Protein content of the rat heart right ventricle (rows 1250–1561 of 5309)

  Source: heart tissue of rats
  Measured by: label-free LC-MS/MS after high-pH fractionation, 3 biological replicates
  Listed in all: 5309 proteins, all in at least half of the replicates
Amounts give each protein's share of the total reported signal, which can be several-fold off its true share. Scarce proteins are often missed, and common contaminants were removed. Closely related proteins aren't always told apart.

Gimap4 (GTPase, IMAP family member 4): 66 ppm; Cspg4 (chondroitin sulfate proteoglycan 4): 66 ppm; Vat1 (Synaptic vesicle membrane protein VAT-1 homolog): 66 ppm; Serpinf1 (serpin peptidase inhibitor, clade F (alpha-2 antiplasmin, pigment epithelium derived factor), member 1): 65 ppm; Sars1 (Serine--tRNA ligase, cytoplasmic): 65 ppm; Cd34 (CD34 molecule): 65 ppm; Gsk3b (glycogen synthase kinase 3 beta): 65 ppm; Slc12a7 (solute carrier family 12 (potassium/chloride transporter), member 7): 65 ppm; Plcd1 (phospholipase C, delta 1): 65 ppm; RGD1566134 (alpha-2u globulin PGCL5): 65 ppm; Nfu1 (NFU1 iron-sulfur cluster scaffold): 65 ppm; Ttc38 (tetratricopeptide repeat domain 38): 65 ppm; Pdk4 (pyruvate dehydrogenase kinase, isozyme 4): 65 ppm; Psmd14 (proteasome (prosome, macropain) 26S subunit, non-ATPase, 14): 65 ppm; Ambp (alpha-1-microglobulin/bikunin precursor): 65 ppm; Orm1 (orosomucoid 1): 65 ppm.
Clip1 (CAP-Gly domain-containing linker protein 1): 65 ppm; ENSRNOG00000050626 (ubiquitin-conjugating enzyme E2N): 65 ppm; Inppl1 (Phosphatidylinositol 3,4,5-trisphosphate 5-phosphatase 2): 65 ppm; Gps1 (G protein pathway suppressor 1): 65 ppm; Psmd8 (proteasome (prosome, macropain) 26S subunit, non-ATPase, 8): 64 ppm; Ndufv3 (NADH dehydrogenase (ubiquinone) flavoprotein 3): 64 ppm; Dhrs11 (dehydrogenase/reductase (SDR family) member 11): 64 ppm; Impa2 (inositol (myo)-1(or 4)-monophosphatase 2): 64 ppm; Rala (v-ral simian leukemia viral oncogene homolog A (ras related)): 64 ppm; Rpl3 (ribosomal protein L3): 64 ppm; Rps14 (ribosomal protein S14): 63 ppm; Pfdn1 (prefoldin subunit 1): 63 ppm; Rps11 (Small ribosomal subunit protein uS17): 63 ppm; Cops7a (COP9 signalosome subunit 7A): 63 ppm; Pam16 (presequence translocase-associated motor 16 homolog (S. cerevisiae)): 63 ppm; Tbc1d4 (TBC1 domain family, member 4): 63 ppm.
Psmb7 (proteasome (prosome, macropain) subunit, beta type 7): 63 ppm; Abhd14b (Putative protein-lysine deacylase ABHD14B): 63 ppm; Rap2c (RAP2C, member of RAS oncogene family): 63 ppm; ENSRNOG00000046269 (nuclear migration protein nudC-like): 63 ppm; Dnajb4 (DnaJ (Hsp40) homolog, subfamily B, member 4): 63 ppm; Hras (Harvey rat sarcoma virus oncogene): 63 ppm; Etf1 (Eukaryotic peptide chain release factor subunit 1): 63 ppm; Glod4 (glyoxalase domain containing 4): 63 ppm; RGD1560633 (similar to 60S ribosomal protein L27a): 62 ppm; Chordc1 (cysteine and histidine-rich domain (CHORD)-containing 1): 62 ppm; Eif2s2 (eukaryotic translation initiation factor 2, subunit 2 beta): 62 ppm; Agrn (agrin): 62 ppm; LOC297568 (alpha-1-inhibitor III): 62 ppm; Col6a2 (collagen, type VI, alpha 2): 62 ppm; Prmt1 (protein arginine methyltransferase 1): 62 ppm; Myl4 (myosin, light chain 4): 61 ppm.
Rpl34 (ribosomal protein L34): 61 ppm; Get3 (ATPase Get3): 61 ppm; Pls3 (plastin 3): 61 ppm; Snrnp200 (U5 small nuclear ribonucleoprotein 200 kDa helicase): 61 ppm; Capn1 (calpain 1, (mu/I) large subunit): 61 ppm; Snx5 (sorting nexin 5): 61 ppm; Ogt (O-linked N-acetylglucosamine (GlcNAc) transferase): 61 ppm; Xpo1 (exportin 1): 61 ppm; Lman2 (lectin, mannose-binding 2): 60 ppm; Ptma (prothymosin alpha): 60 ppm; Nmt1 (Glycylpeptide N-tetradecanoyltransferase 1): 60 ppm; Nans (N-acetylneuraminic acid synthase): 60 ppm; Marcks (myristoylated alanine rich protein kinase C substrate): 60 ppm; Atp2b1 (ATPase, Ca++ transporting, plasma membrane 1): 60 ppm; Ighm (Uncharacterized protein): 60 ppm; Mat2a (rCG56483-like): 60 ppm.
Atox1 (antioxidant 1 copper chaperone): 60 ppm; S100a8 (Protein S100-A8): 60 ppm; Glul (glutamate-ammonia ligase): 60 ppm; Snrpd3 (small nuclear ribonucleoprotein D3): 60 ppm; Hbs1l (HBS1-like protein): 60 ppm; Ptpa (protein phosphatase 2A activator, regulatory subunit 4): 60 ppm; LOC688948 (ribosomal protein S26): 59 ppm; Plin5 (Perilipin-5): 59 ppm; Anp32b (Acidic leucine-rich nuclear phosphoprotein 32 family member B): 59 ppm; Nploc4 (nuclear protein localization 4 homolog (S. cerevisiae)): 59 ppm; Atxn10 (ataxin 10): 59 ppm; Scpep1 (serine carboxypeptidase 1): 59 ppm; Ruvbl2 (RuvB-like AAA ATPase 2): 59 ppm; Anxa7 (annexin A7): 59 ppm; Lrp1 (Prolow-density lipoprotein receptor-related protein 1): 59 ppm; RGD1304704 (similar to Hypothetical protein CGI-99): 59 ppm.
Ciapin1 (Anamorsin): 59 ppm; Htra2 (HtrA serine peptidase 2): 58 ppm; Ikbkap (inhibitor of kappa light polypeptide gene enhancer in B-cells, kinase complex-associated protein): 58 ppm; Spr (Sepiapterin reductase): 58 ppm; Parva (parvin, alpha): 58 ppm; Limch1 (LIM and calponin homology domains 1): 58 ppm; Mrpl1 (mitochondrial ribosomal protein L1): 58 ppm; Tbrg4 (transforming growth factor beta regulator 4): 58 ppm; Tbca (Tubulin-specific chaperone A): 58 ppm; Nln (neurolysin (metallopeptidase M3 family)): 58 ppm; Kpna4 (karyopherin alpha 4 (importin alpha 3)): 58 ppm; Dync1i2 (dynein cytoplasmic 1 intermediate chain 2): 57 ppm; Impa1 (Inositol (myo)-1(or 4)-monophosphatase 1): 57 ppm; Chchd10 (coiled-coil-helix-coiled-coil-helix domain containing 10): 57 ppm; Pin1 (similar to PIN1-like protein): 57 ppm; Eif4g2 (eukaryotic translation initiation factor 4, gamma 2): 57 ppm.
Mapre1 (microtubule-associated protein, RP/EB family, member 1): 57 ppm; Dnajc8 (DnaJ homolog subfamily C member 8): 57 ppm; Timm10 (Mitochondrial import inner membrane translocase subunit Tim10): 57 ppm; Rps25 (ribosomal protein s25): 57 ppm; Mt-atp8 (ATP synthase F(0) complex subunit 8): 57 ppm; Isca2 (iron-sulfur cluster assembly 2): 57 ppm; Nhlrc2 (NHL repeat containing 2): 57 ppm; Flad1 (flavin adenine dinucleotide synthetase 1): 57 ppm; Add3 (Gamma-adducin): 57 ppm; Nsf (N-ethylmaleimide-sensitive factor): 57 ppm; Ehbp1l1 (EH domain binding protein 1-like 1): 56 ppm; Lrrc59 (Leucine-rich repeat-containing protein 59): 56 ppm; Serpind1 (Heparin cofactor 2): 56 ppm; Tmpo (Lamina-associated polypeptide 2, isoform beta): 56 ppm; Pln (phospholamban): 56 ppm; Mrpl39 (mitochondrial ribosomal protein L39): 56 ppm.
Ap1b1 (adaptor-related protein complex 1, beta 1 subunit): 56 ppm; Cygb (Cytoglobin): 56 ppm; Msi2 (musashi RNA-binding protein 2): 56 ppm; S100a6 (Protein S100-A6): 56 ppm; Itga6 (integrin, alpha 6): 56 ppm; Cab39 (calcium binding protein 39): 56 ppm; Upp1 (uridine phosphorylase 1): 55 ppm; Dbnl (Drebrin-like protein): 55 ppm; Dpp3 (Dipeptidyl peptidase 3): 55 ppm; Nudt8 (nudix (nucleoside diphosphate linked moiety X)-type motif 8): 55 ppm; Sri (sorcin): 55 ppm; Ipo7 (importin 7): 55 ppm; Sec24c (SEC24 family member C): 55 ppm; Golgb1 (golgin B1): 55 ppm; Abcf1 (ATP-binding cassette, subfamily F (GCN20), member 1): 55 ppm; Aldob (aldolase B, fructose-bisphosphate): 55 ppm, detected in 2 of 3.
G3bp2 (GTPase activating protein (SH3 domain) binding protein 2): 55 ppm; Agt (angiotensinogen (serpin peptidase inhibitor, clade A, member 8)): 55 ppm; Mipep (mitochondrial intermediate peptidase): 55 ppm; Atpaf2 (ATP synthase mitochondrial F1 complex assembly factor 2): 55 ppm; Npm1 (nucleophosmin (nucleolar phosphoprotein B23, numatrin)): 54 ppm; Fubp1 (far upstream element (FUSE) binding protein 1): 54 ppm; Lrrc47 (leucine rich repeat containing 47): 54 ppm; Dhx15 (putative pre-mRNA-splicing factor ATP-dependent RNA helicase DHX15-like): 54 ppm; Grsf1 (G-rich RNA sequence binding factor 1): 54 ppm; Ppm1b (protein phosphatase, Mg2+/Mn2+ dependent, 1B): 54 ppm; Syncrip (Heterogeneous nuclear ribonucleoprotein Q): 54 ppm; Naa15 (N(alpha)-acetyltransferase 15, NatA auxiliary subunit): 54 ppm; Sirt3 (sirtuin 3): 54 ppm; Fnbp1 (formin binding protein 1): 54 ppm; Lgalsl (lectin, galactoside-binding-like): 54 ppm; Coq10a (coenzyme Q10 homolog A (S. cerevisiae)): 54 ppm.
Eif3l (eukaryotic translation initiation factor 3, subunit L): 54 ppm; Postn (periostin, osteoblast specific factor): 54 ppm; Serhl2 (serine hydrolase-like 2): 54 ppm, detected in 2 of 3; Cyfip1 (cytoplasmic FMR1 interacting protein 1): 54 ppm; Dlg1 (discs, large homolog 1 (Drosophila)): 54 ppm; Arpc1a (actin related protein 2/3 complex, subunit 1A): 54 ppm; Srsf7 (serine/arginine-rich splicing factor 7): 53 ppm; Btf3l4 (basic transcription factor 3-like 4): 53 ppm; Cacybp (Calcyclin-binding protein): 53 ppm; Adhfe1 (alcohol dehydrogenase, iron containing, 1): 53 ppm; Arhgap31 (Rho GTPase activating protein 31): 53 ppm; Manf (mesencephalic astrocyte-derived neurotrophic factor): 53 ppm; Kpna2 (karyopherin alpha 2): 53 ppm; Tcaim (T cell activation inhibitor, mitochondrial): 53 ppm; Czib (CXXC motif containing zinc binding protein): 53 ppm; Fermt3 (fermitin family member 3): 53 ppm.
Hmbs (hydroxymethylbilane synthase): 53 ppm; Prepl (prolyl endopeptidase-like): 53 ppm; Dip2c (DIP2 disco-interacting protein 2 homolog C (Drosophila)): 53 ppm; Cttn (cortactin): 53 ppm; Smyd2 (N-lysine methyltransferase SMYD2): 53 ppm; Vps26b (vacuolar protein sorting 26 homolog B (S. pombe)): 53 ppm; Caprin1 (cell cycle associated protein 1): 53 ppm; "SEPT9" (septin 8): 52 ppm; Eif1 (eukaryotic translation initiation factor 1): 52 ppm; Mrps5 (mitochondrial ribosomal protein S5): 52 ppm; Fgf1 (fibroblast growth factor 1 (acidic)): 52 ppm; Abcc9 (ATP-binding cassette, subfamily C (CFTR/MRP), member 9): 52 ppm; Sars2 (seryl-tRNA synthetase 2, mitochondrial): 52 ppm; Oxa1l (oxidase (cytochrome c) assembly 1-like): 52 ppm; Tomm34 (translocase of outer mitochondrial membrane 34): 52 ppm; Ptbp1 (polypyrimidine tract binding protein 1): 52 ppm.
Vamp3 (vesicle-associated membrane protein 3): 52 ppm; Dynlrb1 (dynein light chain roadblock-type 1): 52 ppm; Acaa1b (acetyl-CoA acyltransferase 1): 52 ppm; Rock1 (Rho-associated coiled-coil containing protein kinase 1): 52 ppm; Khdrbs1 (KH domain-containing, RNA-binding, signal transduction-associated protein 1): 51 ppm; Prkab1 (5'-AMP-activated protein kinase subunit beta-1): 51 ppm; Flot2 (flotillin 2): 51 ppm; Hspb3 (heat shock protein B3): 51 ppm; Cnbp (CCHC-type zinc finger, nucleic acid binding protein): 51 ppm; Vps26a (vacuolar protein sorting 26 homolog A (S. pombe)): 51 ppm; Surf1 (uncharacterized LOC100912008): 51 ppm; Rnf25 (ring finger protein 25): 51 ppm; Palmd (palmdelphin): 51 ppm; Lamtor3 (late endosomal/lysosomal adaptor, MAPK and MTOR activator 3): 51 ppm; Camk2g (Calcium/calmodulin-dependent protein kinase type II subunit gamma): 51 ppm; Cd99 (CD99 molecule): 51 ppm.
Nid2 (Nidogen-2): 51 ppm; Palld (palladin, cytoskeletal associated protein): 51 ppm; Trim28 (Transcription intermediary factor 1-beta): 51 ppm; Pias2 (protein inhibitor of activated STAT, 2): 51 ppm, detected in 2 of 3; Inpp1 (inositol polyphosphate-1-phosphatase): 50 ppm; Prune1 (Exopolyphosphatase PRUNE1): 50 ppm; Itga1 (integrin, alpha 1): 50 ppm; Clic5 (chloride intracellular channel 5): 50 ppm; Mapkapk2 (mitogen-activated protein kinase-activated protein kinase 2): 50 ppm; Inpp5a (Inositol polyphosphate-5-phosphatase A): 50 ppm; Pam (peptidylglycine alpha-amidating monooxygenase): 50 ppm; Tesc (tescalcin): 50 ppm; Apob (apolipoprotein B): 50 ppm; Ethe1 (ethylmalonic encephalopathy 1): 50 ppm; Strn3 (striatin, calmodulin binding protein 3): 50 ppm; Trim25 (tripartite motif-containing 25): 50 ppm.
Map1b (Microtubule-associated protein 1B): 50 ppm; Cep192 (SEH1-like (S. cerevisiae): 50 ppm; Hnrnpul2 (heterogeneous nuclear ribonucleoprotein U-like 2): 50 ppm; Mrpl4 (mitochondrial ribosomal protein L4): 49 ppm; Slc25a22 (Mitochondrial glutamate carrier 1): 49 ppm; Dcxr (dicarbonyl L-xylulose reductase): 49 ppm; Atp6v1e1 (ATPase, H+ transporting, lysosomal V1 subunit E1): 49 ppm; Tpd52l2 (tumor protein D52-like 2): 49 ppm; Mrps35 (mitochondrial ribosomal protein S35): 49 ppm; Mrpl3 (mitochondrial ribosomal protein L3): 49 ppm; Fdxr (ferredoxin reductase): 49 ppm; Dync1li2 (Cytoplasmic dynein 1 light intermediate chain 2): 49 ppm; Maob (Amine oxidase [flavin-containing] B): 49 ppm; Rab18 (RAB18, member RAS oncogene family): 49 ppm; Col18a1 (collagen, type XVIII, alpha 1): 49 ppm; Pacsin3 (protein kinase C and casein kinase substrate in neurons 3): 49 ppm.
Plxnb2 (plexin B2): 49 ppm; Txndc5 (thioredoxin domain containing 5 (endoplasmic reticulum)): 49 ppm; Scamp1 (secretory carrier membrane protein 1): 49 ppm; Ppp3ca (Protein phosphatase 3 catalytic subunit alpha): 49 ppm; Dap3 (death associated protein 3): 48 ppm; Lasp1 (LIM and SH3 domain protein 1): 48 ppm; Gss (Glutathione synthetase): 48 ppm; Acly (ATP citrate lyase): 48 ppm; Hyi (hydroxypyruvate isomerase): 48 ppm; Cdnf (Cerebral dopamine neurotrophic factor): 48 ppm; Hmgb2 (High mobility group protein B2): 48 ppm; Nomo1 (nodal modulator 1): 48 ppm; Acyp1 (acylphosphatase 1, erythrocyte (common) type): 48 ppm; Prkcsh (protein kinase C substrate 80K-H): 48 ppm; Nup98 (Nuclear pore complex protein Nup98-Nup96): 48 ppm; Rbmx (RNA binding motif protein, X-linked): 48 ppm.
Cox20 (COX20 cytochrome C oxidase assembly factor): 48 ppm; Dcps (decapping enzyme, scavenger): 48 ppm; Gmfb (glia maturation factor, beta): 48 ppm; Lactb2 (lactamase, beta 2): 48 ppm; Plin2 (perilipin 2): 48 ppm; Sar1b (Small COPII coat GTPase SAR1B): 48 ppm; Cyp27a1 (cytochrome P450, family 27, subfamily a, polypeptide 1): 48 ppm; Naxd (carbohydrate kinase domain containing): 47 ppm; Ap3b1 (adaptor-related protein complex 3, beta 1 subunit): 47 ppm; Ranbp1 (similar to hypothetical protein A): 47 ppm; Mrpl10 (Large ribosomal subunit protein uL10m): 47 ppm; Mapk14 (mitogen activated protein kinase 14): 47 ppm; Fam49b (family with sequence similarity 49, member B): 47 ppm; Eif4h (eukaryotic translation initiation factor 4H): 47 ppm; Dhx9 (DEAH (Asp-Glu-Ala-His) box helicase 9): 47 ppm; Eif5b (eukaryotic translation initiation factor 5B): 47 ppm.
Pfas (phosphoribosylformylglycinamidine synthase): 47 ppm; Phka1 (phosphorylase kinase, alpha 1): 47 ppm; Acp6 (acid phosphatase 6, lysophosphatidic): 47 ppm; Elavl1 (ELAV-like protein 1): 47 ppm; Cisd2 (CDGSH iron sulfur domain 2): 47 ppm; Hmgn2 (hypothetical protein LOC100360316): 46 ppm; Cav3 (Caveolin-3): 46 ppm; "SEPT10" (septin 9): 46 ppm; Mapre3 (Microtubule-associated protein RP/EB family member 3): 46 ppm; Fth1 (ferritin, heavy polypeptide 1): 46 ppm; Btf3 (basic transcription factor 3): 46 ppm; Abcb10 (ATP-binding cassette, subfamily B (MDR/TAP), member 10): 46 ppm; Rhot1 (ras homolog family member T1): 46 ppm; Ago2 (argonaute RISC catalytic component 2): 46 ppm; Ssb (Sjogren syndrome antigen B): 46 ppm; Arpc1b (actin related protein 2/3 complex, subunit 1B): 46 ppm.
Ilf3 (interleukin enhancer binding factor 3): 46 ppm; Man2c1 (mannosidase, alpha, class 2C, member 1): 46 ppm; RT1-CE16 (RT1 class I, locus CE16): 46 ppm; Ppp3r1 (protein phosphatase 3, regulatory subunit B, alpha): 46 ppm; Erlin2 (Erlin-2): 46 ppm; Klc1 (Kinesin light chain 1): 46 ppm; Usp15 (ubiquitin specific peptidase 15): 46 ppm; Msrb3 (methionine sulfoxide reductase B3): 46 ppm; Akt1 (v-akt murine thymoma viral oncogene homolog 1): 46 ppm; Arl3 (ADP-ribosylation factor-like 3): 45 ppm; ENSRNOG00000049304: 45 ppm; Itgb1bp2 (integrin beta 1 binding protein 2): 45 ppm; Mtfr1l (mitochondrial fission regulator 1-like): 45 ppm; Rpl24 (Large ribosomal subunit protein eL24): 45 ppm; Prpf19 (pre-mRNA processing factor 19): 45 ppm; Mfap5 (microfibrillar associated protein 5): 45 ppm.
Mrpl45 (mitochondrial ribosomal protein L45): 45 ppm; Cars2 (cysteinyl-tRNA synthetase 2, mitochondrial): 45 ppm; Eif3m (eukaryotic translation initiation factor 3, subunit M): 45 ppm; Usp47 (ubiquitin specific peptidase 47): 45 ppm; Hip1 (huntingtin interacting protein 1): 45 ppm; Ctps1 (CTP synthase 1): 45 ppm; Bag6 (BCL2-associated athanogene 6): 45 ppm; Khsrp (KH-type splicing regulatory protein): 45 ppm; Sugt1 (SGT1, suppressor of G2 allele of SKP1 (S. cerevisiae)): 45 ppm; Magp-36 (Uncharacterized protein): 45 ppm; Vps13a (vacuolar protein sorting 13 homolog A (S. cerevisiae)): 45 ppm; Txndc17 (thioredoxin domain containing 17): 45 ppm; Mapk3 (mitogen activated protein kinase 3): 45 ppm; Phospho1 (phosphatase, orphan 1): 45 ppm; Klhl31 (kelch-like family member 31): 44 ppm; Epdr1 (ependymin related 1): 44 ppm.
Ddx6 (DEAD (Asp-Glu-Ala-Asp) box helicase 6): 44 ppm; Hars2 (histidyl-tRNA synthetase 2, mitochondrial): 44 ppm; Mrps31 (Small ribosomal subunit protein mS31): 44 ppm; C4a (complement component 4A (Rodgers blood group)): 44 ppm; Ampd3 (adenosine monophosphate deaminase 3): 44 ppm; Ubxn1 (UBX domain protein 1): 44 ppm; Gnpnat1 (glucosamine-phosphate N-acetyltransferase 1): 44 ppm; Ppm1f (Protein phosphatase 1F): 44 ppm.